# Clostridioides difficile ptsH, PTS system, HPr protein

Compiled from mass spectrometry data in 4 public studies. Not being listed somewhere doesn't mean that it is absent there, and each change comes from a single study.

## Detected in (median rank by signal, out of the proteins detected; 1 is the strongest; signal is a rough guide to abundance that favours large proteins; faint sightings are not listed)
* cultured cells | no. 80 of 1600 (3 studies, 4 to 290)
* cultured cells (Clostridioides difficile with Agathobacter rectalis) | no. 190 of 1700 (1 study)

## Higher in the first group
* co-culture with Agathobacter rectalis vs mono-culture — Clostridioides difficile 630 grown anaerobically in mGAM medium — 1.7-fold (n=4)
* spores vs vegetative cells — spores of Clostridioides difficile 630 vs vegetative cells of Clostridioides difficile 630 grown in culture — 11-fold (n=3)